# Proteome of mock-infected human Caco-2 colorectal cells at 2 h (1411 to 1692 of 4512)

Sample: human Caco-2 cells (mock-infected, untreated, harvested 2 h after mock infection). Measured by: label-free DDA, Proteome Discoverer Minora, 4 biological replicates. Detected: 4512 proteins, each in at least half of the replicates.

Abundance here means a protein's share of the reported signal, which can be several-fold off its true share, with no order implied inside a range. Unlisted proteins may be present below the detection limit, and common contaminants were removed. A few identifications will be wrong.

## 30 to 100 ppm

| gene | description |
| --- | --- |
| ABCC4 | ATP-binding cassette sub-family C member 4 |
| ABCF2 | ATP-binding cassette sub-family F member 2 |
| ACOT13 | Acyl-coenzyme A thioesterase 13 |
| ACOT9 | Acyl-coenzyme A thioesterase 9, mitochondrial |
| ACSL4 | Long-chain-fatty-acid--CoA ligase 4 |
| ACY1 | Aminoacylase-1 |
| ADNP | Activity-dependent neuroprotector homeobox protein |
| AKAP1 | A-kinase anchor protein 1, mitochondrial |
| AKR1C3 | Aldo-keto reductase family 1 member C3 |
| AKR7A2 | Aflatoxin B1 aldehyde reductase member 2 |
| ANK3 | Ankyrin-3 |
| ANKHD1 | Ankyrin repeat and KH domain-containing protein 1 |
| AP2A2 | AP-2 complex subunit alpha-2 |
| AP3D1 | AP-3 complex subunit delta-1 |
| ARAP1 | Arf-GAP with Rho-GAP domain, ANK repeat and PH domain-containing protein 1 |
| ARID3A | AT-rich interactive domain-containing protein 3A |
| ARMT1 | Damage-control phosphatase ARMT1 |
| ARPC1A | Actin-related protein 2/3 complex subunit 1A |
| ARPC5 | Actin-related protein 2/3 complex subunit 5 |
| ARPC5L | Actin-related protein 2/3 complex subunit 5-like protein |
| ASCC3 | Activating signal cointegrator 1 complex subunit 3 |
| ATAD3A | ATPase family AAA domain-containing protein 3A |
| ATP5F1D | ATP synthase F(1) complex subunit delta, mitochondrial |
| ATP5F1EP2 | ATP synthase subunit epsilon-like protein, mitochondrial |
| ATP5MF | ATP synthase F(0) complex subunit f, mitochondrial |
| ATP6V1E1 | V-type proton ATPase subunit E 1 |
| AUP1 | Lipid droplet-regulating VLDL assembly factor AUP1 |
| BAG2 | BAG family molecular chaperone regulator 2 |
| BAIAP2L1 | BAR/IMD domain-containing adapter protein 2-like 1 |
| BAZ1B | Tyrosine-protein kinase BAZ1B |
| BCAT2 | Branched-chain-amino-acid aminotransferase, mitochondrial |
| BLMH | Bleomycin hydrolase |
| CADM1 | Cell adhesion molecule 1 |
| CCDC86 | Coiled-coil domain-containing protein 86 |
| CD55 | Complement decay-accelerating factor |
| CD59 | CD59 glycoprotein |
| CELF1 | CUGBP Elav-like family member 1 |
| CENPV | Centromere protein V |
| CERS2 | Ceramide synthase 2 |
| CFL2 | Cofilin-2 |
| CHCHD2 | Coiled-coil-helix-coiled-coil-helix domain-containing protein 2 |
| CIAO1 | Probable cytosolic iron-sulfur protein assembly protein CIAO1 |
| CISD2 | CDGSH iron-sulfur domain-containing protein 2 |
| CLPB | Mitochondrial disaggregase |
| CLPTM1 | Putative lipid scramblase CLPTM1 |
| CNBP | CCHC-type zinc finger nucleic acid binding protein |
| COASY | Bifunctional coenzyme A synthase |
| CPSF2 | Cleavage and polyadenylation specificity factor subunit 2 |
| CSTF2 | Cleavage stimulation factor subunit 2 |
| CTSC | Dipeptidyl peptidase 1 |
| CTSZ | Cathepsin Z |
| CUL1 | Cullin-1 |
| CUL4B | Cullin-4B |
| DAD1 | Dolichyl-diphosphooligosaccharide--protein glycosyltransferase subunit DAD1 |
| DCPS | m7GpppX diphosphatase |
| DDC | Aromatic-L-amino-acid decarboxylase |
| DDI2 | Protein DDI1 homolog 2 |
| DDX24 | ATP-dependent RNA helicase DDX24 |
| DECR1 | 2,4-dienoyl-CoA reductase [(3E)-enoyl-CoA-producing], mitochondrial |
| DHRS7 | Dehydrogenase/reductase SDR family member 7 |
| DIABLO | Diablo IAP-binding mitochondrial protein |
| DNAJC8 | DnaJ homolog subfamily C member 8 |
| DYNLL1 | Dynein light chain 1, cytoplasmic |
| ECHDC1 | Ethylmalonyl-CoA decarboxylase |
| ECI2 | Enoyl-CoA delta isomerase 2 |
| ELAC2 | Zinc phosphodiesterase ELAC protein 2 |
| ELOVL1 | Very long chain fatty acid elongase 1 |
| EMG1 | Ribosomal RNA small subunit methyltransferase NEP1 |
| ENOPH1 | Enolase-phosphatase E1 |
| EPHA2 | Ephrin type-A receptor 2 |
| EPHX1 | Epoxide hydrolase 1 |
| EPS8 | Epidermal growth factor receptor kinase substrate 8 |
| EXOSC10 | Exosome complex component 10 |
| EXOSC3 | Exosome complex component RRP40 |
| FAM120A | Constitutive coactivator of PPAR-gamma-like protein 1 |
| FAM162A | Protein FAM162A |
| FASTKD2 | FAST kinase domain-containing protein 2, mitochondrial |
| FBXO22 | F-box only protein 22 |
| FKBP10 | Peptidyl-prolyl cis-trans isomerase FKBP10 |
| FKBP2 | Peptidyl-prolyl cis-trans isomerase FKBP2 |
| FOXK1 | Forkhead box protein K1 |
| GAK | Cyclin-G-associated kinase |
| GALE | UDP-glucose 4-epimerase |
| GAR1 | H/ACA ribonucleoprotein complex subunit 1 |
| GDA | Guanine deaminase |
| GLB1 | Beta-galactosidase |
| GNL1 | Guanine nucleotide-binding protein-like 1 |
| GNL2 | Nucleolar GTP-binding protein 2 |
| GNS | N-acetylglucosamine-6-sulfatase |
| GPS1 | COP9 signalosome complex subunit 1 |
| GRSF1 | G-rich sequence factor 1 |
| GRWD1 | Glutamate-rich WD repeat-containing protein 1 |
| GTF3C4 | General transcription factor 3C polypeptide 4 |
| HEXIM1 | Protein HEXIM1 |
| HGD | Homogentisate 1,2-dioxygenase |
| HGS | Hepatocyte growth factor-regulated tyrosine kinase substrate |
| HINT2 | Adenosine 5'-monophosphoramidase HINT2 |
| HLA-A | HLA class I histocompatibility antigen, A alpha chain |
| HMGCL | Hydroxymethylglutaryl-CoA lyase, mitochondrial |
| HSPA14 | Heat shock 70 kDa protein 14 |
| HSPBP1 | Hsp70-binding protein 1 |
| IDH3G | Isocitrate dehydrogenase [NAD] subunit gamma, mitochondrial |
| ITCH | E3 ubiquitin-protein ligase Itchy homolog |
| ITPR3 | Inositol 1,4,5-trisphosphate-gated calcium channel ITPR3 |
| KGD4 | Alpha-ketoglutarate dehydrogenase component 4 |
| KIF4A | Chromosome-associated kinesin KIF4A |
| KPNA4 | Importin subunit alpha-3 |
| KRR1 | KRR1 small subunit processome component homolog |
| LAMP2 | Lysosome-associated membrane glycoprotein 2 |
| LLGL1 | Lethal(2) giant larvae protein homolog 1 |
| LSM14A | Protein LSM14 homolog A |
| LSR | Lipolysis-stimulated lipoprotein receptor |
| LUC7L | Putative RNA-binding protein Luc7-like 1 |
| LYAR | Cell growth-regulating nucleolar protein |
| LYPLA1 | Acyl-protein thioesterase 1 |
| MAP7 | Ensconsin |
| MAPK14 | Mitogen-activated protein kinase 14 |
| MAT2B | Methionine adenosyltransferase 2 subunit beta |
| ME2 | NAD-dependent malic enzyme, mitochondrial |
| METAP2 | Methionine aminopeptidase 2 |
| MGST1 | Microsomal glutathione S-transferase 1 |
| MMS19 | MMS19 nucleotide excision repair protein homolog |
| MRPL13 | Large ribosomal subunit protein uL13m |
| MRPL24 | Large ribosomal subunit protein uL24m |
| MRPL28 | Large ribosomal subunit protein bL28m |
| MRPL38 | Large ribosomal subunit protein mL38 |
| MRPL4 | Large ribosomal subunit protein uL4m |
| MRPL44 | Large ribosomal subunit protein mL44 |
| MRPL45 | Large ribosomal subunit protein mL45 |
| MRPL46 | Large ribosomal subunit protein mL46 |
| MRPL49 | Large ribosomal subunit protein mL49 |
| MRPL9 | Large ribosomal subunit protein bL9m |
| MRPS2 | Small ribosomal subunit protein uS2m |
| MRPS34 | Small ribosomal subunit protein mS34 |
| MRRF | Ribosome-recycling factor, mitochondrial |
| MTX1 | Metaxin-1 |
| NAALAD2 | N-acetylated-alpha-linked acidic dipeptidase 2 |
| NADK2 | NAD kinase 2, mitochondrial |
| NAE1 | NEDD8-activating enzyme E1 regulatory subunit |
| NAGK | N-acetyl-D-glucosamine kinase |
| NCKAP1 | Nck-associated protein 1 |
| NCOA5 | Nuclear receptor coactivator 5 |
| NDUFAF2 | NADH dehydrogenase [ubiquinone] 1 alpha subcomplex assembly factor 2 |
| NDUFB10 | NADH dehydrogenase [ubiquinone] 1 beta subcomplex subunit 10 |
| NDUFS3 | NADH dehydrogenase [ubiquinone] iron-sulfur protein 3, mitochondrial |
| NEK9 | Serine/threonine-protein kinase Nek9 |
| NFU1 | NFU1 iron-sulfur cluster scaffold homolog, mitochondrial |
| NIBAN2 | Protein Niban 2 |
| NIT1 | Deaminated glutathione amidase |
| NLN | Neurolysin, mitochondrial |
| NMD3 | 60S ribosomal export protein NMD3 |
| NOL10 | Nucleolar protein 10 |
| NOL11 | Nucleolar protein 11 |
| NOL6 | Nucleolar protein 6 |
| NOP53 | Ribosome biogenesis protein NOP53 |
| NPTN | Neuroplastin |
| NSA2 | Ribosome biogenesis protein NSA2 homolog |
| NSUN5 | 28S rRNA (cytosine-C(5))-methyltransferase |
| NT5DC1 | 5'-nucleotidase domain-containing protein 1 |
| NUCB2 | Nucleobindin-2 |
| NUFIP2 | FMR1-interacting protein NUFIP2 |
| NUP107 | Nuclear pore complex protein Nup107 |
| NUP160 | Nuclear pore complex protein Nup160 |
| NXF1 | Nuclear RNA export factor 1 |
| OCIAD1 | OCIA domain-containing protein 1 |
| OGFR | Opioid growth factor receptor |
| PACSIN3 | Protein kinase C and casein kinase substrate in neurons protein 3 |
| PAK1 | Serine/threonine-protein kinase PAK 1 |
| PALS2 | Protein PALS2 |
| PAPOLA | Poly(A) polymerase alpha |
| PAPSS1 | Bifunctional 3'-phosphoadenosine 5'-phosphosulfate synthase 1 |
| PARD6B | Partitioning defective 6 homolog beta |
| PBDC1 | Protein PBDC1 |
| PBK | Lymphokine-activated killer T-cell-originated protein kinase |
| PDCD10 | Programmed cell death protein 10 |
| PDCD4 | Programmed cell death protein 4 |
| PDS5B | Sister chromatid cohesion protein PDS5 homolog B |
| PFDN6 | Prefoldin subunit 6 |
| PGM2 | Phosphopentomutase |
| PIGT | GPI-anchor transamidase component PIGT |
| PLCB3 | 1-phosphatidylinositol 4,5-bisphosphate phosphodiesterase beta-3 |
| PLIN2 | Perilipin-2 |
| PLRG1 | Pleiotropic regulator 1 |
| PMM2 | Phosphomannomutase 2 |
| POF1B | Protein POF1B |
| POGLUT3 | Protein O-glucosyltransferase 3 |
| POLDIP3 | Polymerase delta-interacting protein 3 |
| POLR2A | DNA-directed RNA polymerase II subunit RPB1 |
| POLR2E | DNA-directed RNA polymerases I, II, and III subunit RPABC1 |
| PON2 | Serum paraoxonase/arylesterase 2 |
| PPID | Peptidyl-prolyl cis-trans isomerase D |
| PPIL1 | Peptidyl-prolyl cis-trans isomerase-like 1 |
| PPM1B | Protein phosphatase 1B |
| PPP1CB | Serine/threonine-protein phosphatase PP1-beta catalytic subunit |
| PPP6C | Serine/threonine-protein phosphatase 6 catalytic subunit |
| PPT1 | Palmitoyl-protein thioesterase 1 |
| PRCP | Lysosomal Pro-X carboxypeptidase |
| PRKACA | cAMP-dependent protein kinase catalytic subunit alpha |
| PSMD9 | 26S proteasome non-ATPase regulatory subunit 9 |
| PSMF1 | Proteasome inhibitor PI31 subunit |
| PTPN11 | Tyrosine-protein phosphatase non-receptor type 11 |
| RAB1A | Ras-related protein Rab-1A |
| RALB | Ras-related protein Ral-B |
| RAVER1 | Ribonucleoprotein PTB-binding 1 |
| RBM17 | Splicing factor 45 |
| RBM4 | RNA-binding protein 4 |
| RCN2 | Reticulocalbin-2 |
| RFC3 | Replication factor C subunit 3 |
| RFC5 | Replication factor C subunit 5 |
| RHOA | Transforming protein RhoA |
| RHOT2 | Mitochondrial Rho GTPase 2 |
| RNF114 | E3 ubiquitin-protein ligase RNF114 |
| RPA3 | Replication protein A 14 kDa subunit |
| RPAP3 | RNA polymerase II-associated protein 3 |
| RPL7L1 | Ribosomal protein uL30-like |
| RPS6KA1 | Ribosomal protein S6 kinase alpha-1 |
| RRP1 | Ribosomal RNA processing protein 1 homolog A |
| RRP9 | U3 small nucleolar RNA-interacting protein 2 |
| RSF1 | Remodeling and spacing factor 1 |
| RTF1 | RNA polymerase-associated protein RTF1 homolog |
| RTN3 | Reticulon-3 |
| SAFB2 | Scaffold attachment factor B2 |
| SARS2 | Serine--tRNA ligase, mitochondrial |
| SCCPDH | Saccharopine dehydrogenase-like oxidoreductase |
| SEC61A1 | Protein transport protein Sec61 subunit alpha isoform 1 |
| SELENBP1 | Methanethiol oxidase |
| SF3B4 | Splicing factor 3B subunit 4 |
| SHPK | Sedoheptulokinase |
| SKIC8 | Superkiller complex protein 8 |
| SLC25A10 | Mitochondrial dicarboxylate carrier |
| SLC39A14 | Metal cation symporter ZIP14 |
| SMARCC2 | SWI/SNF complex subunit SMARCC2 |
| SMCHD1 | Structural maintenance of chromosomes flexible hinge domain-containing protein 1 |
| SNRPB2 | U2 small nuclear ribonucleoprotein B'' |
| SNRPF | Small nuclear ribonucleoprotein F |
| SPINT1 | Kunitz-type protease inhibitor 1 |
| SQSTM1 | Sequestosome-1 |
| SRP9 | Signal recognition particle 9 kDa protein |
| SRPK1 | SRSF protein kinase 1 |
| SRPRA | Signal recognition particle receptor subunit alpha |
| SRRM1 | Serine/arginine repetitive matrix protein 1 |
| SRSF11 | Serine/arginine-rich splicing factor 11 |
| SURF6 | Surfeit locus protein 6 |
| SYMPK | Symplekin |
| SYNGR2 | Synaptogyrin-2 |
| TACO1 | Translational activator of cytochrome c oxidase 1 |
| TAF15 | TATA-binding protein-associated factor 2N |
| TBL3 | Transducin beta-like protein 3 |
| THYN1 | Thymocyte nuclear protein 1 |
| TMEM43 | Transmembrane protein 43 |
| TNPO3 | Transportin-3 |
| TNS3 | Tensin-3 |
| TOMM20 | Mitochondrial import receptor subunit TOM20 homolog |
| TOMM7 | Mitochondrial import receptor subunit TOM7 homolog |
| TP53BP1 | TP53-binding protein 1 |
| TPM1 | Tropomyosin alpha-1 chain |
| TRIR | Telomerase RNA component interacting RNase |
| TUBG1 | Tubulin gamma-1 chain |
| TXLNA | Alpha-taxilin |
| UACA | Uveal autoantigen with coiled-coil domains and ankyrin repeats |
| UBE3A | Ubiquitin-protein ligase E3A |
| UBTF | Nucleolar transcription factor 1 |
| UNC45A | Protein unc-45 homolog A |
| UQCRQ | Cytochrome b-c1 complex subunit 8 |
| USP9X | Ubiquitin carboxyl-terminal hydrolase 9X |
| UTP14A | U3 small nucleolar RNA-associated protein 14 homolog A |
| UTP18 | U3 small nucleolar RNA-associated protein 18 homolog |
| UTP20 | Small subunit processome component 20 homolog |
| UTP4 | U3 small nucleolar RNA-associated protein 4 homolog |
| VAV2 | Guanine nucleotide exchange factor VAV2 |
| WDR18 | WD repeat-containing protein 18 |
| WDR33 | pre-mRNA 3' end processing protein WDR33 |
| WDR36 | WD repeat-containing protein 36 |
| WDR5 | WD repeat-containing protein 5 |
| WDR77 | Methylosome protein WDR77 |
| WDR82 | WD repeat-containing protein 82 |
| XPOT | Exportin-T |
| YKT6 | Synaptobrevin homolog YKT6 |
| YLPM1 | YLP motif-containing protein 1 |
| ZC3HAV1 | Zinc finger CCCH-type antiviral protein 1 |
| ZNF326 | DBIRD complex subunit ZNF326 |
| ZW10 | Centromere/kinetochore protein zw10 homolog |